## Glycine max RNA helicase (LOC100816176)

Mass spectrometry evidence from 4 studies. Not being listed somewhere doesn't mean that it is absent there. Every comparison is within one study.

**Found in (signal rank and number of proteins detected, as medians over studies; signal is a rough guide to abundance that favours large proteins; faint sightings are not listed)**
• root — no. 1400 of 5500 (1 study)
• leaf — no. 1900 of 7200 (1 study)
• seed — no. 2200 of 3500 (1 study)
• alternative protein food — no. 2600 of 4300 (1 study)